## 2-oxoglutarate and iron-dependent oxygenase domain-containing protein 3 (OGFOD3), Homo sapiens [Q6PK18]

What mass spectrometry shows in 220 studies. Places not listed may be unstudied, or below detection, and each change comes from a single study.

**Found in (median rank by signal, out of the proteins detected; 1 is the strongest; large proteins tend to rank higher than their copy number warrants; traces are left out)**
- urine  rank 900 of 2100 (6 studies, 450 to 1200)
- OV231 cells  rank 2300 of 7200 (1 study)
- SaOS-2 cells  rank 2200 of 5400 (2 studies, 1800 to 2700)
- GAMG cells  rank 2600 of 6600 (1 study)
- skin fibroblasts  rank 2100 of 4400 (3 studies, 1700 to 2700)
- IMR-90 cells  rank 2800 of 7500 (1 study)
- SW1463 cells  rank 3200 of 8600 (1 study)
- liver  rank 2600 of 5600 (3 studies, 2500 to 3500)
- A2780 cells  rank 3100 of 7600 (2 studies, 2300 to 3900)
- iPSC-derived cardioids  rank 2400 of 4600 (1 study)
- PEO1 cells  rank 2900 of 6300 (1 study)
- lentoid bodies  rank 3400 of 8700 (1 study)
- SU.86.86 cells  rank 3300 of 7900 (1 study)
- SK-MEL-2 cells  rank 3000 of 6600 (1 study)
- jejunal enteroids  rank 3000 of 6700 (1 study)
- fibroblasts  rank 2900 of 6100 (2 studies, 2100 to 3700)
- MEG-01 cells  rank 3300 of 7300 (2 studies, 2100 to 4500)
- OVCAR-3 cells  rank 3600 of 8700 (2 studies, 2300 to 4900)
- AML cells  rank 3200 of 6600 (1 study)
- proximal tubular epithelial cells  rank 3100 of 6400 (1 study)
- pericytes  rank 3200 of 6500 (1 study)
- breast tumor  rank 2600 of 4100 (1 study)
- bile duct  rank 2800 of 4600 (1 study)
- MCF10A cells  rank 3200 of 6300 (1 study)
- OECM-1 cells  rank 3300 of 6700 (1 study)
- NB1 cells  rank 3800 of 8300 (2 studies, 3400 to 4100)
- LNCaP cells  rank 3300 of 6400 (2 studies, 2300 to 4400)
- LPS141 cells  rank 3400 of 6600 (1 study)
- pheochromocytoma cells  rank 2500 of 3600 (1 study)
- TT cells  rank 3800 of 8100 (1 study)
- Merkel cell carcinoma xenograft tumor (Homo sapiens with Mus musculus)  rank 4300 of 11000 (1 study)
- astrocytes (Homo sapiens with Human immunodeficiency virus 1 with Severe acute respiratory syndrome coronavirus 2)  rank 3100 of 5600 (1 study)
- astrocytes  rank 3200 of 5600 (1 study)
- LS180 cells  rank 4400 of 11000 (1 study)
- mesenchymal stem cells  rank 3500 of 6800 (1 study)
- articular chondrocytes  rank 3600 of 7200 (1 study)
- pericytes (Homo sapiens with Severe acute respiratory syndrome coronavirus 2)  rank 3500 of 6500 (1 study)
- pericytes (Homo sapiens with Human immunodeficiency virus 1 with Severe acute respiratory syndrome coronavirus 2)  rank 3500 of 6500 (1 study)
- craniopharyngioma  rank 3200 of 5300 (1 study)
- myotubes  rank 3000 of 4800 (1 study)
- astrocytes (Homo sapiens with Severe acute respiratory syndrome coronavirus 2)  rank 3300 of 5600 (1 study)
- ARPE-19 cells  rank 4000 of 8300 (1 study)
- heart  rank 2900 of 4200 (1 study)
- LX-2 cells  rank 3800 of 7300 (2 studies)
- HCT116 cells  rank 3800 of 7200 (9 studies, middle half 3400 to 4400)
- hepatic stellate cells  rank 3600 of 6400 (1 study)
- iPSC-derived astrocytes  rank 3700 of 6800 (3 studies, 3600 to 3900)
- THP-1 macrophages  rank 3400 of 5500 (3 studies, 3000 to 3800)
- HL-60 cells  rank 3400 of 5500 (2 studies, 3300 to 3400)
- SH-SY5Y cells  rank 4200 of 8400 (9 studies, middle half 3900 to 5000)
- HT-29 cells  rank 4200 of 8300 (4 studies, 3500 to 4300)
- dermal fibroblasts  rank 3600 of 6100 (4 studies, 1900 to 4000)
- THP-1 cells  rank 3600 of 6100 (6 studies, 1600 to 4800)
- neural stem cells  rank 4200 of 8400 (2 studies)
- Ishikawa cells  rank 3800 of 6800 (1 study)
- N/TERT-1 keratinocytes  rank 3800 of 6900 (1 study)
- K562 cells  rank 4000 of 7300 (7 studies, 3300 to 5200)
- foreskin fibroblasts  rank 4400 of 9000 (1 study)
- embryoid bodies  rank 4500 of 9000 (1 study)
- DLD-1 cells  rank 4500 of 8900 (3 studies, 3800 to 4900)
- ovarian tumor  rank 4500 of 8900 (1 study)
- Kasumi-1 cells  rank 3700 of 5900 (1 study)
- EBC-1 cells  rank 4000 of 7100 (1 study)
- Calu-3 cells  rank 4100 of 7400 (1 study)
- H4 cells  rank 3400 of 5100 (1 study)
- interventricular septum  rank 3600 of 5400 (1 study)
- QBI-293 cells  rank 4000 of 7000 (1 study)
- SK-MEL-28 cells  rank 5000 of 11000 (1 study)
- BE(2)-C cells  rank 4200 of 7400 (1 study)
- cervical squamous cell carcinoma cells  rank 3900 of 6300 (1 study)
- SW480 cells  rank 4500 of 8500 (3 studies, 4000 to 5200)
- lung adenocarcinoma cells  rank 4100 of 7100 (2 studies, 3900 to 4300)
- UM-UC-3 cells  rank 3500 of 5200 (1 study)
- 293T cells  rank 4300 of 7600 (1 study)
- CD4+ T cells  rank 4300 of 7700 (1 study)
- 293T cells (Homo sapiens with Severe acute respiratory syndrome coronavirus 2)  rank 4300 of 7600 (1 study)
- HT-1080 cells  rank 4600 of 8500 (2 studies, 4400 to 4700)
- OV81.2 cells  rank 4200 of 7200 (1 study)
- HepG2 cells  rank 4500 of 8200 (6 studies, 3500 to 5200)
- melanoma  rank 4300 of 7400 (2 studies, 4100 to 4400)
- prostate cancer organoids  rank 4200 of 7100 (1 study)
- MDA-MB-468 cells  rank 5200 of 11000 (1 study)
- colon organoids  rank 4300 of 7500 (1 study)
- induced hepatocytes  rank 3800 of 5900 (1 study)
- SNU-423 cells  rank 4100 of 6600 (1 study)
- cultured cancer cells  rank 4600 of 8300 (1 study)
- PANC-1 cells  rank 4400 of 7600 (2 studies, 4100 to 4700)
- LS174T cells  rank 3900 of 6000 (1 study)
- OE33 cells  rank 3800 of 5500 (1 study)
- Ewing sarcoma cells  rank 4400 of 7300 (1 study)
- pancreatic cancer cells  rank 4100 of 6300 (1 study)
- enteroids  rank 4100 of 6300 (1 study)
- liver sinusoidal endothelial cells  rank 4300 of 6800 (1 study)
- BLM cells  rank 4500 of 7700 (1 study)
- SW620 cells  rank 4400 of 7200 (2 studies, 3600 to 5200)
- lung  rank 5100 of 9800 (2 studies, 4000 to 6300)
- RKO cells  rank 4000 of 5900 (1 study)
- glioma stem cells  rank 4800 of 8500 (2 studies, 3100 to 6500)
- iPSC-derived cardiomyocytes  rank 4200 of 6400 (4 studies, 3200 to 5800)
- left ventricle  rank 4300 of 6700 (2 studies, 4000 to 4500)
- NCI-H1975 cells  rank 4600 of 7900 (1 study)
- H1299 cells  rank 4500 of 7500 (2 studies, 3700 to 5400)
- Jurkat cells  rank 4500 of 7500 (4 studies, 3700 to 5000)
- Huh7 cells  rank 4600 of 7600 (3 studies, 4000 to 6100)
- KYSE-270 cells  rank 4800 of 8300 (1 study)
- Calu-3 cells (Homo sapiens with Severe acute respiratory syndrome coronavirus 2)  rank 4500 of 7400 (1 study)
- valve interstitial cells  rank 4600 of 7600 (1 study)
- placenta barrier model  rank 4500 of 7200 (1 study)
- Huh7 cells (Homo sapiens with Severe acute respiratory syndrome coronavirus 2)  rank 4600 of 7600 (1 study)
- SK-MEL-147 cells  rank 4700 of 8000 (1 study)
- Mono-Mac-6 cells  rank 4100 of 6000 (1 study)
- 22Rv1 cells  rank 4300 of 6600 (2 studies, 4000 to 4700)
- H441 cells  rank 4700 of 7700 (2 studies, 4300 to 5100)
- KCNR cells  rank 5100 of 8700 (1 study)
- A549 cells  rank 4700 of 7500 (3 studies, 4100 to 5200)
- VCaP cells  rank 4300 of 6300 (2 studies, 3800 to 4900)
- JJN-3 cells  rank 5100 of 8400 (1 study)
- COR-L24 cells  rank 5100 of 8500 (1 study)
- PC-3 cells  rank 4600 of 6900 (3 studies, 2900 to 5700)
- HUVEC  rank 5200 of 8900 (2 studies, 4800 to 5700)
- HAP1 cells  rank 5100 of 8300 (2 studies, 4700 to 5400)
- Hep3B2.1-7 cells  rank 4500 of 6600 (1 study)
- 1BR3-hTERT cells  rank 4800 of 7400 (1 study)
- MCF-7 cells  rank 4900 of 7600 (5 studies, 3800 to 5200)
- MEL202 R625G-DEG cells  rank 5100 of 7900 (1 study)
- HEK293T cells  rank 5200 of 8200 (6 studies, 400 to 6100)
- Caco-2 cells (Homo sapiens with Severe acute respiratory syndrome coronavirus 2)  rank 5000 of 7400 (1 study)
- U2OS cells  rank 5300 of 8300 (4 studies, 2500 to 5800)
- kidney tubular epithelial cells  rank 5500 of 9200 (1 study)
- MDA-MB-231 cells  rank 5600 of 9300 (4 studies, 4200 to 6300)
- 1321N1 cells  rank 6100 of 11000 (1 study)
- HEK293 cells  rank 4900 of 7100 (8 studies, middle half 4500 to 5300)
- medulloblastoma  rank 5300 of 8200 (1 study)
- Caco-2 cells  rank 5000 of 7400 (1 study)
- induced pluripotent stem cells  rank 5200 of 7800 (5 studies, 3900 to 5600)
- medulloblastoma tumor  rank 5300 of 8300 (1 study)
- embryonic stem cells  rank 5700 of 9300 (2 studies, 4800 to 6500)
- retinal pigment epithelium  rank 5000 of 7100 (1 study)
- MAST109 cells  rank 5600 of 8700 (1 study)
- Mast97 cells  rank 5600 of 8700 (1 study)
- LS1034 cells  rank 5400 of 7900 (1 study)
- cardiac endothelial cells  rank 5600 of 8400 (1 study)
- colorectal tumor  rank 6400 of 10000 (1 study)
- liver endothelial cells  rank 5900 of 8400 (1 study)
- D283 Med cells  rank 6400 of 9600 (1 study)
- prostate cancer cells  rank 6500 of 9600 (1 study)

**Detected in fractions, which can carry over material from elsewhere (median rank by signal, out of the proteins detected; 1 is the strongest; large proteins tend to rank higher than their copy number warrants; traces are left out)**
- urine, extracellular vesicles  rank 610 of 2700 (3 studies, 480 to 820)
- Kelly cells, plasma membrane  rank 930 of 3400 (1 study)
- neuroblastoma xenograft, plasma membrane  rank 1200 of 4500 (1 study)
- LS1034 cells, culture medium  rank 1700 of 5700 (1 study)
- glioblastoma cells, mitochondria-associated membranes  rank 2000 of 7500 (1 study)

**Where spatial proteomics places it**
- endoplasmic reticulum  HEK293 cells, THP-1 cells, A549 cells
- endoplasmic reticulum, including peroxisome  U251 cells

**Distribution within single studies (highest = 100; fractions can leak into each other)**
- autonomic ganglia cancer cell lines 100, thyroid cancer cells 89, soft tissue cancer cell lines 78, ovary cancer cell lines 77, down to haematopoietic and lymphoid cancer cell lines 38
- HCC2157 cells 100, MDA-MB-231 cells 80, MDA-MB-453 cells 75, MDA-MB-468 cells 70, down to HCC1599 cells 57
- SU.86.86 cells 100, TT cells 85, KYSE-270 cells 38, COR-L24 cells 37
- SK-N-AS cells 100, CAL-33 cells 47, Jurkat cells 42, HEK293T cells 33
- LPS141 cells 100, BLM cells 58, NCI-H1975 cells 56, SK-MEL-147 cells 52, down to A431 cells 18
- fractions of neural stem cells: nucleus 100, whole 68, cytosol 50
- NOMO-1 cells 100, MOLM-16 cells 77, K562 cells 48

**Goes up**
- human HMC3 microglial cells | narciclasine (24 h) vs DMSO | 1.5x (n=3)
- human HMC3 microglial cells | Torin2 (24 h) vs DMSO | 1.6x (n=3)
- human Ff-I01 iPSCs differentiated into hepatocyte-like cells in 2D culture | day 11 of differentiation vs day 0 iPSCs | 2.1x (n=3)
- human Ff-I01 iPSCs differentiated into hepatocyte-like cells in 2D culture | day 13 of differentiation vs day 0 iPSCs | 2.9x (n=3)
- human Ff-I01 iPSCs differentiated into hepatocyte-like cells in 2D culture | day 17 of differentiation vs day 0 iPSCs | 3.6x (n=2)
- human Ff-I01 iPSCs differentiated into hepatocyte-like cells in 2D culture | day 21 of differentiation vs day 0 iPSCs | 2.3x (n=3)
- immortalized human KM155C25 skeletal muscle satellite cells | differentiation day 3 (72 h) vs proliferating myoblasts (day -1) | 1.4x (n=3)
- immortalized human KM155C25 skeletal muscle satellite cells | differentiation day 4 (96 h) vs proliferating myoblasts (day -1) | 1.5x (n=3)
- liver tissue of hepatocellular carcinoma patients | hepatocellular carcinoma tumor vs matched adjacent non-tumor tissue | 3.2x (n=8)
- human LNCaP prostate cancer cells vs human RWPE-1 benign prostate epithelial cells | LNCaP prostate cancer cells vs benign RWPE-1 cells, both in MEM | 1.8x (n=3)
- human LNCaP cells grown in charcoal-stripped serum medium | 10 nM R1881 vs ethanol vehicle | 1.7x (n=3)
- membrane proteins from human lung adenocarcinoma cell lines | CL1-5 cell line vs CL1-0 cell line | 1.8x (n=3)
- human MCF7 breast cancer cells | STARD7 shRNA knockdown vs control shRNA | 2.3x (n=3)
- human MM.1S multiple myeloma cells | E14 (1 µM, 18 h) vs DMSO | 3.3x (n=4)
- human PC3 prostate cancer cells vs human RWPE-1 benign prostate epithelial cells | PC3 prostate cancer cells vs benign RWPE-1 cells, both in MEM | 1.8x (n=3)
- human SH-SY5Y neuroblastoma cells | retinoic acid (7 days) vs vehicle | quantified only in RA 7 d (n=3)
- human SH-SY5Y neuroblastoma cells | retinoic acid in 10% FBS for 6 days vs undifferentiated | 2.3x (n=3)
- human SH-SY5Y neuroblastoma cells | retinoic acid then retinoic acid plus TPA in 10% FBS for 6 days vs undifferentiated | 3.5x (n=3)
- human SH-SY5Y neuroblastoma cells | retinoic acid then retinoic acid plus TPA in 3% FBS for 6 days vs undifferentiated | 3.1x (n=3)
- human SH-SY5Y neuroblastoma cells | differentiation for 10 days vs undifferentiated, wild type | 2.1x (n=3)
- human pluripotent stem cells differentiating into cerebral organoids | 8 days vs 0 min of differentiation | 1.3x (n=4)
- human SW620 colorectal adenocarcinoma cells vs human SW480 colorectal adenocarcinoma cells | SW620 vs SW480 cells | 1.4x (n=3)
- PMA-differentiated human THP-1 macrophages | MVA infection (12 h) vs mock-infected (12 h) | 1.8x (n=2)
- PMA-differentiated human THP-1 macrophages | MVA infection with cytosine arabinoside (12 h) vs mock-infected (12 h) | 1.6x (n=2)
- human VCaP prostate cancer cells after 2 days in hormone-deprived medium | 1 nM R1881 for 28 h vs DMSO | 1.5x (n=3)

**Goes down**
- human neural stem cells differentiated in culture for 14 days vs human neural stem cells in culture | 14 days of differentiation (PBS) vs undifferentiated | 1.5x (n=3)
- H9 human embryonic stem cells differentiating into induced neurons by NGN2 induction | day 1 vs day 0 of neuronal differentiation | 1.3x (n=2)
- H9 human embryonic stem cells differentiating into induced neurons by NGN2 induction | day 4 vs day 0 of neuronal differentiation | 1.3x (n=2)
- H9 human embryonic stem cells differentiating into induced neurons by NGN2 induction | day 8 vs day 0 of neuronal differentiation | 1.8x (n=2)
- H9 human embryonic stem cells differentiating into induced neurons by NGN2 induction | day 10 vs day 0 of neuronal differentiation | 1.8x (n=2)
- H9 human embryonic stem cells differentiating into induced neurons by NGN2 induction | day 12 vs day 0 of neuronal differentiation | 1.6x (n=2)
- human iPSC-derived cells carrying doxycycline-inducible NGN2, cultured feeder-free | day 7 of neuronal induction vs undifferentiated iPSCs | 2.1x (n=3)
- human induced pluripotent stem cells 201B7 vs human dermal fibroblasts HDF1388 in culture | iPSC 201B7 vs parental dermal fibroblasts | 1.8x (n=3)
- human KOLF2.1J iPSCs differentiated into neurons in culture | day 28 of neuronal differentiation vs undifferentiated iPSCs | 1.8x (n=5)
- human jejunal enteroids derived from adult stem cells | basal-out suspension culture vs Matrigel culture, both in differentiation medium for 6 days | 3.3x (n=4)
- human jejunal enteroids derived from adult stem cells | apical-out suspension culture vs Matrigel culture, both in differentiation medium for 6 days | 1.9x (n=4)
- human JMSU1 bladder cancer cells | erdafitinib-resistant vs parental | 2x (n=3)
- human MD55A3 melanoma cells | IFNγ (250 U/ml, 48 h) vs untreated | quantified only in Untreated (n=2)
- human MDA-MB-231 triple-negative breast cancer cells | radioresistant vs parental (radiosensitive) | 2.7x (n=3)
- primary human myotubes differentiated in culture from skeletal muscle myoblasts in serum-free medium | day 10 vs day 1 of differentiation, with IGF1 | 1.6x (n=4)
- human NCI-H660 cells | compound T (48 h) vs DMSO | 1.7x (n=3)
- human PaTu-8902 pancreatic cancer cells | 5 uM brequinar (7 days) vs DMSO | 1.5x (n=3)
- human PC-3 prostate cancer cells | long-term zinc treatment vs untreated | 1.8x (n=3)
- human SW620 colorectal adenocarcinoma cells | Pladienolide B (1.5 nM, 48 h) vs untreated | 1.3x (n=3)

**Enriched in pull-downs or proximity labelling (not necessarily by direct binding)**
- anti-HA pull-downs from human A549 cells constitutively expressing HA-tagged proteins | HA-calnexin pull-down vs HA tag alone, mock-infected | quantified only in CNX mock (n=4)
- anti-HA pull-downs from human A549 cells expressing HA-tagged viral proteins | HA-SARS-CoV ORF8 pull-down vs control pull-down | quantified only in SARS ORF8 (n=4)
- streptavidin pull-downs of biotinylated proteins from human HEK293T cells transiently expressing APEX2 fusion proteins | GPER1-APEX2 proximity labelling vs APEX2-NES control | quantified only in GPER1-APEX2 (n=3)
- streptavidin pull-downs of biotinylated proteins from human HEK293T cells transiently expressing APEX2 fusion proteins | GPER1-APEX2 with estradiol vs APEX2-NES control | quantified only in GPER1-APEX2 + E2 (n=3)
- Af1521 macrodomain pull-downs from human HEK293T cells expressing YFP-PARP14 vs empty control-bead pull-downs from human HEK293T cells expressing YFP-PARP14 | Af1521 beads vs empty beads, with wild-type PARP14 expressed | quantified only in WT Af1521 (n=5, technical repeats)
- human HEK293T cells expressing EMC3-mScarlet epitope-tag constructs | ER-tag anti-HA IP vs control-tag IP | quantified only in ER IP (n=3)
- GFP-Trap pull-downs from transfected human RPE-1 cells | LAMTOR1-GFP pull-down vs GFP alone, in USP32 wild-type cells | quantified only in USP32 WT (n=3)

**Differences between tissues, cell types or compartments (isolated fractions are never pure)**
- Homo sapiens | primary adipocytes vs stromal vascular fraction | 1.7x lower (n=7)
- Homo sapiens CD4+ T cells | nucleus vs cytosol, resting cells | 4.6x higher (n=3)
- Homo sapiens | HepG2 cells vs PH5CH hepatocytes | 4.4x higher (n=3)
- Homo sapiens | HLE cells vs PH5CH hepatocytes | 4.1x higher (n=3)
- human neural stem cells | nucleus vs cytosol | 1.9x higher (n=4)